== Bag5 (BAG family molecular chaperone regulator 5), Rattus norvegicus [Q5QJC9] ==

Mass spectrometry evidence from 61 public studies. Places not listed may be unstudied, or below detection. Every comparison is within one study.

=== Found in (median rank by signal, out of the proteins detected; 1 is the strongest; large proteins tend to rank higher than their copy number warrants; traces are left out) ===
spermatids | no. 960 of 4200 (1 study)
neurointermediate lobe of pituitary | no. 1500 of 7400 (2 studies, 1300 to 1600)
spermatocytes | no. 1200 of 4300 (1 study)
spinal cord | no. 1500 of 5500 (4 studies, 750 to 2500)
medial prefrontal cortex | no. 1400 of 4500 (1 study)
cerebellar white matter | no. 1600 of 4900 (1 study)
cerebellum molecular layer | no. 1700 of 5100 (1 study)
INS-1E cells | no. 2000 of 6300 (2 studies, 1200 to 2800)
PC12 cells | no. 1500 of 3600 (3 studies, 750 to 2400)
cultured neuronal cells | no. 2000 of 6300 (1 study)
nucleus accumbens | no. 2000 of 5900 (2 studies, 1600 to 2300)
lateral septum | no. 1600 of 3800 (1 study)
INS-1 832/13 cells | no. 1500 of 3200 (1 study)
hippocampus | no. 2000 of 4600 (8 studies, middle half 1700 to 2300)
cortical neurons | no. 2000 of 4700 (1 study)
medial amygdala | no. 2100 of 4500 (1 study)
lung | no. 2700 of 7600 (2 studies, 2600 to 2700)
testis | no. 1700 of 2900 (3 studies, 1400 to 2400)
heart ventricle | no. 1400 of 2100 (1 study)
oligodendrocyte precursor cells | no. 1900 of 3400 (1 study)
cardiomyocytes | no. 2100 of 4000 (3 studies, 2000 to 3000)
brain | no. 2000 of 3400 (6 studies, 1700 to 2800)
heart left ventricle | no. 1900 of 3000 (2 studies)
frontal cortex | no. 2600 of 5800 (2 studies, 2600 to 2700)
spleen | no. 1800 of 2600 (1 study)
cardiac fibroblasts | no. 1900 of 2800 (1 study)
Sertoli cells | no. 2500 of 4400 (1 study)
trigeminal ganglion | no. 2600 of 4800 (1 study)
INS-1 cells | no. 2700 of 5000 (1 study)
prostate | no. 2400 of 3900 (1 study)
heart | no. 2900 of 5400 (4 studies, 2400 to 3900)
RCS cells | no. 2300 of 3400 (1 study)
liver | no. 3100 of 5600 (2 studies, 2200 to 4000)
NR8383 cells | no. 3400 of 6000 (1 study)
glomerulus | no. 3800 of 6200 (1 study)
primitive heart tube | no. 4400 of 7100 (1 study)
heart primordium | no. 4500 of 7200 (1 study)
kidney | no. 4500 of 7300 (3 studies, 3200 to 4700)
bone marrow mesenchymal stromal cells | no. 4700 of 7300 (1 study)

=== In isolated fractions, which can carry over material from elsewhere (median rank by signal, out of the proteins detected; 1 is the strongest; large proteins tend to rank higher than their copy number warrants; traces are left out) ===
spermatids, manchette | no. 270 of 1700 (1 study)
INS-1E cells, cytoplasm | no. 1800 of 6800 (1 study)

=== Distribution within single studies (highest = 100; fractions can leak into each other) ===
fractions of INS-1E cells: cytoplasm 100, whole 56, membranes 38, nucleus 24

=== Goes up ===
3 days of differentiation vs undifferentiated myoblasts — membrane-enriched fraction of rat L6 myoblast cell line differentiated into myotubes — 1.5× (n=3)
7-day myotubes vs undifferentiated myoblasts — membrane-enriched fraction of rat L6 myoblast cell line differentiated into myotubes — 1.6× (n=3)
ATG5 knockout vs wild type — rat PC12 cells (total cell lysate) — 1.9× (n=3)

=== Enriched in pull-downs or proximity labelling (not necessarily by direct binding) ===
PDE3A1-mCherry pull-down vs mCherry alone — RFP-Trap pull-downs from neonatal rat ventricular myocytes — 3× (n=3)

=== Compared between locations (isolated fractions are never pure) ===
membrane fraction vs total lysate — Rattus norvegicus INS-1E cells — 1.7× lower (n=3)
nucleus vs total lysate — Rattus norvegicus INS-1E cells — 2.4× lower (n=3)
testis vs liver, both fresh frozen — Rattus norvegicus — 1.9× higher (n=4)
testis vs kidney — Rattus norvegicus — 1.7× higher (n=4)